## Gallus gallus NP_001182352.1, protein MEMO1

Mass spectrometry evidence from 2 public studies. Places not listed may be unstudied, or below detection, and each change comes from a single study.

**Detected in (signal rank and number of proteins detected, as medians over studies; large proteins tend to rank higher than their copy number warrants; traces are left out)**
- egg tooth | no. 340 of 1400 (1 study)
- upper beak epithelium | no. 370 of 1500 (1 study)
- DF-1 cells | no. 1100 of 2800 (1 study)
- DF-1 cells (Gallus gallus with Infectious bursal disease virus) | no. 1200 of 2900 (1 study)